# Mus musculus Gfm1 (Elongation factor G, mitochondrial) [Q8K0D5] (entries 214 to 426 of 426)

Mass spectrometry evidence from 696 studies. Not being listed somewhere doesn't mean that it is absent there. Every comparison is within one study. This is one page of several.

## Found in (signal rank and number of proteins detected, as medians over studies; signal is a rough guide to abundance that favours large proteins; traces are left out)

  calvarial osteoblasts: rank 2100 of 4800 (1 study)
  synovial fluid cells: rank 1700 of 3100 (1 study)
  hippocampus: rank 2100 of 4800 (31 studies, middle half 1800 to 2500)
  pancreatic islets: rank 2600 of 7200 (4 studies, 1700 to 2900)
  lung tumor: rank 2100 of 5000 (2 studies, 1600 to 2700)
  glomerular endothelial cells: rank 1900 of 4000 (1 study)
  femur: rank 2400 of 6200 (1 study)
  pelvis: rank 2400 of 6100 (1 study)
  neural retina: rank 2500 of 6200 (2 studies, 1800 to 3100)
  brain endothelial cells: rank 2100 of 4300 (5 studies, 1800 to 2600)
  forebrain excitatory neurons: rank 2100 of 4700 (1 study)
  submandibular gland: rank 2000 of 3900 (1 study)
  striatum: rank 2400 of 5700 (7 studies, 1200 to 2700)
  spermatocytes: rank 2600 of 7000 (1 study)
  spinal cord macrophages: rank 2900 of 8400 (1 study)
  sciatic nerve: rank 2600 of 6700 (4 studies, 2400 to 2700)
  spinal cord: rank 1800 of 3300 (3 studies, 1200 to 2100)
  bone marrow monocytes: rank 2100 of 4100 (1 study)
  frontal cortex: rank 2400 of 5400 (2 studies, 2100 to 2700)
  subcutaneous white adipose tissue: rank 2600 of 6100 (3 studies, 2300 to 3000)
  splenic red pulp macrophages: rank 2600 of 6400 (1 study)
  forearm bone: rank 2600 of 6400 (1 study)
  corpus callosum: rank 2400 of 5100 (2 studies, 2000 to 2700)
  epididymal white adipose tissue: rank 2600 of 6200 (3 studies, 1300 to 3000)
  visceral adipose tissue: rank 2600 of 6300 (2 studies, 2600 to 2700)
  cortical cultures: rank 2200 of 4200 (1 study)
  pancreas: rank 2900 of 7400 (2 studies, 2100 to 3600)
  bone marrow inflammatory monocytes: rank 2800 of 6700 (1 study)
  Hepa 1-6 cells: rank 3000 of 7800 (1 study)
  olfactory bulb: rank 2400 of 4800 (2 studies, 1900 to 2800)
  hypothalamus: rank 2800 of 6700 (4 studies, 2600 to 3100)
  liver-recruited macrophages: rank 2400 of 4600 (1 study)
  peritoneal macrophages: rank 2900 of 6800 (1 study)
  cortex: rank 2700 of 5400 (2 studies, 2500 to 2800)
  pericytes: rank 2600 of 5000 (1 study)
  aorta: rank 2400 of 4400 (3 studies, 2100 to 2600)
  Hoxb8-derived neutrophils: rank 2300 of 3900 (1 study)
  sublingual gland: rank 2300 of 3900 (1 study)
  pancreatic cancer organoids: rank 2600 of 5100 (1 study)
  skin fibroblasts: rank 2700 of 5400 (1 study)
  calvaria: rank 2500 of 4600 (1 study)
  3T3-L1 adipocytes: rank 2000 of 3000 (1 study)
  spleen T cells: rank 2200 of 3300 (1 study)
  granulosa cells: rank 2100 of 3200 (1 study)
  fetal liver HSPCs: rank 2300 of 3800 (1 study)
  mast cells: rank 3100 of 6600 (1 study)
  primary neurons: rank 3700 of 9200 (1 study)
  naive CD8+ T cells: rank 2700 of 4700 (2 studies, 2600 to 2800)
  hippocampal CA pyramidal cell layer: rank 2400 of 3800 (1 study)
  cultured microglia: rank 3300 of 7000 (1 study)
  paw skin: rank 3300 of 6900 (2 studies, 3200 to 3300)
  intestinal crypts: rank 2400 of 3800 (2 studies, 2100 to 2800)
  alveolar type 2 cells: rank 2500 of 3700 (1 study)
  retina: rank 2800 of 4800 (7 studies, 740 to 3300)
  peritoneal exudate cells: rank 2900 of 4700 (1 study)
  marginal zone B cells: rank 2900 of 4900 (1 study)
  splenic marginal zone B cells: rank 3000 of 4900 (1 study)
  inhibitory forebrain neurons: rank 2600 of 3800 (1 study)
  embryonic cerebral cortex: rank 3400 of 6200 (2 studies, 3200 to 3700)
  circle of Willis: rank 2800 of 4000 (1 study)
  nucleus pulposus: rank 2900 of 4300 (1 study)
  neocortex: rank 3200 of 5100 (1 study)
  microglia: rank 3300 of 5600 (8 studies, middle half 2100 to 3700)
  Paneth cells: rank 3100 of 4600 (1 study)
  blood myeloid cells: rank 3600 of 6000 (1 study)
  peritoneal mast cells: rank 3300 of 4700 (1 study)
  hippocampal graft (Homo sapiens with Mus musculus): rank 4600 of 7600 (1 study)

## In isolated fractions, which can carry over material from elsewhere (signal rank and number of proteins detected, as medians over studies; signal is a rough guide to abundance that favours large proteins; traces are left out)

  mesothelial cells, membranes: rank 150 of 6000 (1 study)
  brown adipocytes, mitochondria: rank 120 of 3200 (1 study)
  heart left ventricle, soluble fraction: rank 190 of 3800 (1 study)
  heart, decellularized extracellular matrix: rank 190 of 2600 (1 study)
  small intestinal epithelial cells, membranes: rank 380 of 6400 (1 study)
  gastrocnemius muscle, soluble fraction: rank 380 of 4300 (1 study)
  heart, mitochondria: rank 220 of 1300 (8 studies, middle half 210 to 280)
  heart, membranes: rank 460 of 4900 (1 study)
  bone marrow, membranes: rank 610 of 8500 (1 study)
  brown adipose tissue, mitochondria: rank 220 of 1100 (7 studies, 190 to 300)
  hepatic stellate cells, membranes: rank 420 of 3900 (1 study)
  skeletal muscle, mitochondria: rank 190 of 800 (2 studies, 170 to 220)
  kidney, mitochondria: rank 280 of 1600 (1 study)
  skeletal muscle, cytosol: rank 300 of 1500 (1 study)
  GT1-7 cells, mitochondria: rank 540 of 3400 (1 study)
  kidney, extracted fraction: rank 470 of 2300 (1 study)
  kidney tubular epithelial cells, mitochondria: rank 380 of 1400 (1 study)
  striatum, synaptosomes: rank 970 of 7800 (1 study)
  brain, mitochondria: rank 610 of 3100 (1 study)
  brain endothelial cells, extracellular vesicles: rank 820 of 4900 (1 study)
  liver, mitochondria: rank 540 of 2100 (4 studies, 370 to 620)
  liver, cytoplasm: rank 980 of 6600 (1 study)
  cerebral cortex, synaptosomes: rank 840 of 4800 (1 study)
  intestinal organoids, mitochondria: rank 640 of 2700 (1 study)
  primary hepatocytes, insoluble fraction: rank 600 of 2200 (1 study)
  embryonic fibroblasts, membranes: rank 800 of 3700 (1 study)
  cerebral cortex, synaptoneurosomes: rank 1000 of 5500 (2 studies, 660 to 1400)
  C2C12 cells, cytoplasm: rank 1200 of 6900 (1 study)
  brain, synaptoneurosomes: rank 1000 of 4300 (1 study)
  primary myoblasts, cytoplasm: rank 960 of 3800 (1 study)
  GT1-7 cells, light organelle pellet: rank 920 of 3500 (1 study)
  embryonic stem cells, cytosol: rank 980 of 3300 (1 study)
  MH-S cells, extracellular vesicles: rank 1200 of 4300 (1 study)
  stem cells, chromatin: rank 1300 of 4600 (1 study)
  hippocampus, synaptosomes: rank 1400 of 5000 (3 studies, 950 to 2400)
  brain microvessels, microvascular fragments: rank 2000 of 9100 (1 study)
  liver, nuclear extract: rank 1800 of 6500 (1 study)
  kidney, nuclear extract: rank 2100 of 7200 (1 study)

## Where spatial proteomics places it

  mitochondrion: cortical neurons, primary neurons, liver, E14TG2a cells, RAW264.7 cells

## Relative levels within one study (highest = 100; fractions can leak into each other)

  brown adipose tissue mitochondria 100, heart mitochondria 73, kidney mitochondria 52, liver mitochondria 34
  left ventricle 100, right ventricle 81, left atrium 47, right atrium 41
  kidney 100, liver 72, brain 46
  kidney 100, lung 24, thymus 20, spleen 12
  BV-2 cells 100, cultured microglia 13, microglia 4
  kidney 100, liver 73, brain 47
  heart 100, kidney 42, skeletal muscle 40, liver 27, down to lung 7
  dorsal spinal cord 100, dorsal root ganglion 45, sciatic nerve 11, paw skin 8
  fractions of 4T1 cells: motile vesicles 100, blebbisomes 95, 2800 g pellet 11, large extracellular vesicles 6, down to small extracellular vesicles 2

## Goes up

  LPS + IL-4 stimulation vs naive [primary B cells from mouse lymph nodes, activated in culture]: 5.5× (n=3)
  activated vs naive [primary B cells from mouse lymph nodes]: 3.7× (n=3)
  LPS and IL-4 (24 h) vs naive [CD19+ B cells sorted from lymph nodes of adult C57BL/6 mice]: 3× (n=3)
  TLR9 ligand added vs none, in wild-type B cells stimulated with anti-IgM and anti-CD40 [splenic CD23+ B cells from mice, purified and stimulated in vitro]: 1.6× (n=4)
  TLR9 ligand added vs none, in Rock1 knockout B cells stimulated with anti-IgM and anti-CD40 [splenic CD23+ B cells from mice, purified and stimulated in vitro]: 1.6× (n=4)
  anti-CD40 (40 h) vs naive [B cells purified from lymph nodes of adult C57BL/6 mice]: 2.1× (n=3)
  anti-CD40 + IL-4 (40 h) vs naive [B cells purified from lymph nodes of adult C57BL/6 mice]: 3.3× (n=3)
  anti-IgM (40 h) vs naive [B cells purified from lymph nodes of adult C57BL/6 mice]: 4.3× (n=3)
  anti-IgM + anti-CD40 (40 h) vs naive [B cells purified from lymph nodes of adult C57BL/6 mice]: 4.9× (n=3); this study has 2 more such comparisons
  blastocyst vs full-grown oocyte [blastocysts from C57BL/6J female x PWK/PhJ male mice, cultured in vitro from 8-cell embryos vs full-grown oocytes of C57BL/6J female mice]: 2.1× (n=2)
  Candida albicans infection (5 days) vs PBS injection [flow-sorted bone marrow neutrophils of adult mice]: 5.9× (n=3)
  cold (6 °C) for 3 days vs thermoneutrality (30 °C) [crude mitochondrial fraction from brown adipose tissue of adult mice]: 2.7× (n=3)
  cold (6 °C) for 7 days vs thermoneutrality (30 °C) [crude mitochondrial fraction from brown adipose tissue of adult mice]: 2.9× (n=3)
  12 weeks high-fat diet vs chow diet, in wild type [brown adipose tissue of mice]: 1.8× (n=4)
  CD3/CD28 activation for 24 h vs non-stimulated, empty vector [primary CD4+ T cells from mice transduced with an empty vector]: 1.6× (n=4)
  CD3/CD28 activation for 48 h vs non-stimulated, empty vector [primary CD4+ T cells from mice transduced with an empty vector]: 2× (n=4)
  CD3/CD28 stimulation for 48 h vs not stimulated, Foxk1 knockout [CD8+ T cells from wild-type mice]: 2.5× (n=4)
  CYLD-deficient vs wild-type, day 4 of reprogramming [mouse embryonic fibroblasts and early iPSC colonies during reprogramming with Yamanaka factors]: 1.7× (n=3)
  day 3 vs day 0 of reprogramming, wild-type [mouse embryonic fibroblasts and early iPSC colonies during reprogramming with Yamanaka factors]: 1.5× (n=3)
  day 3 vs day 0 of reprogramming, CYLD-deficient [mouse embryonic fibroblasts and early iPSC colonies during reprogramming with Yamanaka factors]: 1.6× (n=3)
  Clpp knockout vs control, both with non-targeting siRNA [immortalized mouse embryonic fibroblasts]: 1.6× (n=3)
  Lonp1 siRNA knockdown (48 h) vs non-targeting siRNA [immortalized mouse embryonic fibroblasts]: 1.6× (n=3)
  Clpp knockout plus Lonp1 knockdown vs control [immortalized mouse embryonic fibroblasts]: 2× (n=3)
  COX10 knockout vs wild type [gastrocnemius muscle of adult male mice]: 2.3× (n=3)
  Clpp knockout vs wild type [heart mitochondria isolated from 17-week-old mice]: 2.2× (n=3)
  CMTR1 conditional knockout (Emx1-Cre) vs wild type [hippocampus of 10-week-old male mice]: 1.3× (n=4)
  Foxn1 overexpression vs GFP control, both in hypoxia [cultured mouse keratinocytes co-cultured with dermal fibroblasts]: 1.7×
  4 weeks vs 1 week of age [kidney of C57BL/6J mice]: 2.2× (n=10)
  AML1-ETO-driven vs MLL-AF9-driven leukemia [leukemia stem cell-enriched GFP+Kit+ bone marrow cells from mice transplanted with LSK cells transduced with an oncogene]: 2.5× (n=4)
  4 weeks vs 1 week of age [liver of C57BL/6J mice]: 2× (n=10)
  liver-specific Lonp1 knockout vs wild type [liver of mice]: 3.2× (n=3)
  long-acting glucagon analogue vs vehicle, chow diet [liver of mice]: 1.9× (n=4)
  Ndufs4 knockout vs non-targeting control [allograft tumors of mouse melanoma cells grown in C57BL/6 mice]: 1.4× (n=4)
  24 h activation with anti-CD3/CD28 vs resting, young mice [naive CD4+ T cells purified from spleens of mice]: 7.5× (n=3)
  postnatal day 15 vs day 10 [oocytes isolated from mouse ovaries]: 2.3× (n=6)
  beta-cell Vps41 knockout vs floxed control [pancreatic islets of female mice]: 1.6× (n=3)
  24 h 2D culture of primary hepatocytes vs whole liver [primary hepatocytes isolated from liver of adult male C57BL/6NTac mice and 2D-cultured vs liver of adult male C57BL/6NTac mice]: 1.7× (n=8)
  Mfn2 knockout vs control, at 8 weeks [YFP-high sorted Purkinje neurons of mice]: 1.9× (n=3)
  early pachytene vs zygotene spermatocytes [sorted male germ cells from mouse testis]: 2.2× (n=3)
  cold (5 °C) vs thermoneutral (30 °C), 3 weeks [subcutaneous white adipose tissue of male C57BL/6J mice]: 3.9× (n=5)
  Mov10l1 conditional knockout vs littermate control [testes of adult mice]: 1.9× (n=5)
  5% protein vs 20% protein diet, both high-carbohydrate, wild type [white adipose tissue of mice]: 2.8× (n=4)

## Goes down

  Myc knockout vs control [splenic follicular B cells from mice, sorted and activated in culture with anti-IgM and IL-4 for 24 h]: 1.6× (n=3)
  rapamycin vs no rapamycin, both with anti-IgM + anti-CD40 + IL-4 [primary B cells from mouse lymph nodes, activated in culture]: 1.7× (n=3)
  mTOR inhibitor (5 days) vs normal E4.5 [single pre-implantation mouse embryos]: 1.7× (n=4)
  Compound 27 Elovl1 inhibitor (7 days) vs vehicle [membrane fraction of bone marrow cells from INR leukemic mice co-cultured with bone marrow endothelial cells]: 1.8× (n=3)
  DSS colitis day 80 vs healthy [decellularized extracellular matrix of colon from mice]: quantified only in healthy (n=5)
  C. rodentium-attached vs non-attached cells, wild-type infection at 6 dpi [EpCAM+ colonic epithelial cells sorted from distal colon of C57BL/6 mice]: 1.3× (n=3)
  Usp30 knockout vs wild type, IL-2 maintained [in vitro activated cytotoxic T lymphocytes from mouse, maintained in IL-2]: 2× (n=4)
  Usp30 knockout vs wild type, both restimulated with anti-CD3 for 4.5 h [in vitro activated cytotoxic T lymphocytes from mouse, maintained in IL-2]: 1.9× (n=4)
  Usp30 knockout vs wild type, both restimulated with anti-CD3 for 4.5 h plus cycloheximide [in vitro activated cytotoxic T lymphocytes from mouse, maintained in IL-2]: 1.9× (n=4)
  day 4 neutrophils vs day 0 progenitors, control cells [neutrophils differentiated from mouse Hoxb8 cells for 4 days vs mouse Hoxb8 cell-derived progenitors, before differentiation]: 1.6× (n=3)
  Pam3CSK4 priming then transfected lipid IVa vs untreated [immortalized bone-marrow-derived macrophages from mice]: 1.8× (n=3)
  high-fat diet-induced obesity vs chow-fed control [inguinal white adipose tissue of adult male C57BL/6J mice]: 1.8× (n=5)
  alcohol-containing diet vs pair-fed control diet [laser-microdissected villi of the ileum of adult C57BL mice]: 3.4× (n=7)
  unilateral ureteral obstruction vs sham operation [kidney of adult mice]: 40× (n=5)
  hepatocyte Tsc1 knockout with RagA GTP vs wild type [livers of adult female mice after 24 h fasting]: 1.5× (n=4)
  lean-mouse adipocyte EVs (ultracentrifugation) vs vehicle [SILAC heavy-labelled mouse MIN6 insulinoma cells]: 1.5× (n=4)
  4F mini-oocytes (day 21) vs in vivo fully grown oocytes [oocyte-like cells (mini-oocytes) induced in culture from mouse embryonic stem cells vs fully grown oocytes collected from ovaries of mice]: 1.9× (n=3)
  8F mini-oocytes (day 21) vs in vivo fully grown oocytes [oocyte-like cells (mini-oocytes) induced in culture from mouse embryonic stem cells vs fully grown oocytes collected from ovaries of mice]: 2× (n=3)
  valinomycin vs vehicle [mouse NIH-3T3 fibroblasts]: 2.1× (n=3)
  valinomycin with oleic acid vs valinomycin alone [mouse NIH-3T3 fibroblasts]: 1.9× (n=3)
  cycloheximide vs control [mouse NIH/3T3 fibroblasts]: 1.7× (n=4)
  Pkp2 conditional knockout vs control [right ventricle of mice]: 1.4× (n=5)
  round spermatids vs late diplotene spermatocytes [sorted male germ cells from mouse testis]: 2× (n=3)
  4 weeks vs 1 week of age [spleen of C57BL/6J mice]: 1.8× (n=10)

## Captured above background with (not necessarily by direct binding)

  Twinkle-APEX2 vs empty vector [APEX2 proximity-labelling streptavidin pull-downs from mouse C2C12 myoblasts]: quantified only in Twinkle-APEX2 (n=3)
  Twinkle-K320E-APEX2 vs empty vector [APEX2 proximity-labelling streptavidin pull-downs from mouse C2C12 myoblasts]: quantified only in K320E-APEX2 (n=3)
  hydroxylamine-treated vs no-hydroxylamine control, LPS-stimulated cells [acyl-biotin exchange pull-downs from immortalized mouse bone marrow-derived macrophages]: 2.9× (n=3)
  BMAL1 pull-down vs IgG control, with benzonase [benzonase-treated chromatin immunoprecipitates from formaldehyde-crosslinked liver of C57BL/6N mice]: 2.1× (n=4)
  SSBP1 antibody vs PABPC1 antibody [antibody-guided proximity-labeling pull-downs from mouse RAW264.7 macrophage cells]: 3.1× (n=3)
  TurboID-TTP pull-down vs TurboID alone, both after LPS for 4 h [streptavidin pull-downs of biotinylated proteins from mouse RAW264.7 macrophage cells expressing TurboID]: 2.1× (n=3)
  TurboID-TTP pull-down vs TurboID alone, both after epoxomicin for 4 h [streptavidin pull-downs of biotinylated proteins from mouse RAW264.7 macrophage cells expressing TurboID]: 4.7× (n=3)

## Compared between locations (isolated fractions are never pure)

  MoVes vs small EVs [extracellular vesicles from mouse 4T1 breast cancer cells]: 73× higher (n=3)
  MoVes vs large EVs [extracellular vesicles from mouse 4T1 breast cancer cells]: 13× higher (n=3)
  dorsal spinal cord vs dorsal root ganglia [Mus musculus]: 2.2× higher (n=6)
  villi vs crypts, both pair-fed [Mus musculus]: 2× higher (n=7)
  kidney vs brain [Mus musculus]: 2.1× higher (n=2)
  left atrium vs left ventricle [heart tissue of mice]: 2.1× lower (n=3)
  liver vs heart [Mus musculus mitochondria]: 2.2× lower (n=5)
  liver vs brain [Mus musculus]: 1.6× higher (n=2)
  lung vs kidney [Mus musculus]: 5× lower (n=3)
  lung vs liver, ZT7 [Mus musculus nuclear extract]: 1.6× lower (n=3)
  lung vs liver, ZT10 [Mus musculus nuclear extract]: 3.9× lower (n=3)
  pDC vs cDC1 [Mus musculus]: 1.5× lower (n=4)
  preCFU-E vs preMegE, both wild type [Mus musculus]: 1.7× higher (n=3)
  outer nuclear layer vs photoreceptor segments, in control mice [Mus musculus]: 5.2× lower (n=6)
  right atrium vs right ventricle [heart tissue of mice]: 2× lower (n=3)
  epithelial cell-enriched fraction vs whole jejunum tissue [Mus musculus]: 1.6× higher (n=9)
  exosomes vs parental cell lysate [Mus musculus T-cell blasts]: 25× lower (n=3)
  TIS vs parental cell lysate [Mus musculus T-cell blasts]: 21× lower (n=3)
  exosomes vs parental cell lysate [Mus musculus T-cell blasts]: 1.7× lower (n=3)
  tendon vs muscle-tendon junction [soleus muscle of mice, dissected into parts]: 2× lower (n=4)

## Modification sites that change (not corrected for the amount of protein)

  S92 phosphorylation (Q8K0D5): dexamethasone vs untreated, both insulin-stimulated [mouse 3T3-L1 adipocytes differentiated in culture]: 2.4× higher (n=4)
  S92 phosphorylation (Q8K0D5): dexamethasone vs untreated, both unstimulated [mouse 3T3-L1 adipocytes differentiated in culture]: 2.5× higher (n=4)
  S92 phosphorylation (Q8K0D5): HBSS starvation (1 h) vs fed DMEM, in ULK1-re-expressing cells [ULK1/ULK2 double knockout mouse embryonic fibroblasts]: 1.9× higher (n=5)